## Mus musculus Cenph – Centromere protein H [Q9QYM8]

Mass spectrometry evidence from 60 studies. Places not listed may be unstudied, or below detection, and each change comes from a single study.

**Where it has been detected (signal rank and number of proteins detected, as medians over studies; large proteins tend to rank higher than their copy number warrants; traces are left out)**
forearm bone  #1800 of 6400 (1 study)
femur  #1900 of 6200 (1 study)
urine  #1100 of 2000 (1 study)
pelvis  #2100 of 6100 (1 study)
E0771 cells  #2400 of 6000 (1 study)
full-grown oocytes  #2100 of 4200 (1 study)
mini-oocytes  #2900 of 6000 (1 study)
lung adenocarcinoma cells  #2800 of 5500 (1 study)
hematopoietic progenitor cells  #3100 of 6600 (1 study)
Th2 cells  #3400 of 7200 (1 study)
MutuDC cells  #3300 of 6400 (1 study)
spleen  #3800 of 8300 (2 studies, 3700 to 3900)
pluripotent stem cells  #3500 of 7000 (1 study)
anterior presomitic mesoderm  #3700 of 7500 (1 study)
embryonic stem cells  #3300 of 5900 (14 studies, middle half 2800 to 4300)
blood progenitor cells  #3900 of 8300 (1 study)
somites  #3800 of 7500 (1 study)
cytotoxic T cells  #3400 of 6000 (1 study)
posterior presomitic mesoderm  #3800 of 7400 (1 study)
retinal progenitor cells  #3100 of 4700 (1 study)
ML-1 cells  #3900 of 7000 (1 study)
CD4+ T cells  #4300 of 7400 (2 studies, 3700 to 4900)
lymph node T cells  #4200 of 7000 (1 study)
NIH-3T3 cells  #4200 of 6800 (1 study)
CD8+ T cells  #4200 of 6800 (4 studies, 3900 to 5500)
B16-F10 cells  #4400 of 7400 (1 study)
bone marrow-derived macrophages  #4500 of 7800 (1 study)
Th17 cells  #4000 of 6000 (1 study)
embryonic fibroblasts  #4200 of 6500 (6 studies, 440 to 5200)
T cells  #4400 of 6800 (2 studies, 3900 to 4800)
spermatocytes  #4500 of 7000 (1 study)
MIN6 cells  #5100 of 8300 (1 study)
thymus  #5600 of 8000 (1 study)

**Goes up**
B cells purified from lymph nodes of adult C57BL/6 mice; anti-CD40 + IL-4 (40 h) vs naive: quantified only in CD40 + IL-4 (n=3)
B cells purified from lymph nodes of adult C57BL/6 mice; anti-IgM (40 h) vs naive: quantified only in IgM (n=3)
B cells purified from lymph nodes of adult C57BL/6 mice; anti-IgM + anti-CD40 (40 h) vs naive: quantified only in IgM + CD40 (n=3)
B cells purified from lymph nodes of adult C57BL/6 mice; anti-IgM + anti-CD40 + IL-4 (40 h) vs naive: quantified only in IgM + CD40 + IL-4 (n=3)
B cells purified from lymph nodes of adult C57BL/6 mice; anti-IgM + IL-4 (40 h) vs naive: quantified only in IgM + IL-4 (n=3)
CD8+ T cells from wild-type mice; CD3/CD28 stimulation for 48 h vs not stimulated, Foxk1 knockout: 5.9x (n=4)
mouse embryonic stem cell-derived gastruloids; 96 h vs 0 h: 1.6x (n=3)

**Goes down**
splenic follicular B cells from mice, sorted and activated in culture with anti-IgM and IL-4 for 24 h; Myc knockout vs control: quantified only in Control (n=3)
splenic CD23+ B cells from mice, purified and stimulated in vitro; TLR9 ligand added vs none, in wild-type B cells stimulated with anti-IgM and anti-CD40: 1.5x (n=4)
splenic CD23+ B cells from mice, purified and stimulated in vitro; TLR9 ligand added vs none, in Rock1 knockout B cells stimulated with anti-IgM and anti-CD40: 1.6x (n=4)
tibial bone marrow of adult male C57BL/6JCrl mice; adenine-induced chronic kidney disease vs control diet, both vehicle-treated: 1.6x (n=5)
bone marrow-derived macrophages differentiated in vitro with M-CSF from C57BL/6J mice; LPS plus dexamethasone vs LPS alone (24 h): 1.8x (n=4)
mouse embryonic fibroblasts with wild-type eIF2α (S/S); 200 nM halofuginone (5 h) vs untreated, in eIF2α S/S cells: 1.4x (n=2)
mouse embryonic fibroblasts with non-phosphorylatable eIF2α (S51A, A/A); 200 nM halofuginone (5 h) vs untreated, in eIF2α A/A cells: 1.4x (n=2)
mouse EPP2 pancreatic cancer cells with doxycycline-induced Cas9; Ctu1 knockout vs control, both with 50 nM rapamycin: 1.8x (n=5)
mouse EPP2 pancreatic cancer cells with doxycycline-induced Cas9; Elp3 knockout vs control, both with 50 nM rapamycin: 2x (n=5)
oocyte-like cells (mini-oocytes) induced in culture from mouse embryonic stem cells vs fully grown oocytes collected from ovaries of mice; 8F mini-oocytes (day 21) vs in vivo fully grown oocytes: 1.7x (n=3)
MutuDC dendritic cell line from mouse; CpG vs mock: 2.5x (n=3)
RAW264.7-Dox-Cas9 mouse macrophage cells with Cas9 induced by doxycycline; LPS vs untreated, in ROSA control knockout cells: 1.8x (n=3)
spleen of C57BL/6J mice; 4 weeks vs 1 week of age: 2.3x (n=10)
splenic B cells from adult C57BL/6J mice; fluvastatin pre-treatment vs none, both LPS + IL-4 in cholesterol-free medium: 5.1x (n=4)

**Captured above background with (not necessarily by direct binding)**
mitotic lysate pellet of metaphase-arrested mouse E14Tg2a embryonic stem cells; flow-sorted mitotic chromosomes vs mitotic lysate pellet: 5.2x (n=3)
anti-FLAG pull-downs from Eif4a2-knockout mouse embryonic stem cells; FLAG-Eif4a2 PTC pull-down vs empty FLAG vector: 4.6x (n=3)